== Clostridioides difficile thiI, Probable tRNA sulfurtransferase ==

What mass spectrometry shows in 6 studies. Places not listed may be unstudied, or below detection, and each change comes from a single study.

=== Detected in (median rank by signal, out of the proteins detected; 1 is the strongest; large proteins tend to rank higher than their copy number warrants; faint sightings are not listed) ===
cultured cells (Clostridioides difficile with Agathobacter rectalis); rank 590 of 1700 (1 study)
cultured cells; rank 690 of 1600 (3 studies, 510 to 710)
spores; rank 730 of 1100 (1 study)

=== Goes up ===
Clostridioides difficile ATCC 9689 cells grown in RCM medium in a transwell bottom chamber; co-culture with Bifidobacterium longum (separated by transwell membrane, 10 h) vs monoculture: 1.9× (n=4)
spores of Clostridioides difficile 630 vs vegetative cells of Clostridioides difficile 630 grown in culture; spores vs vegetative cells: 3.7× (n=3)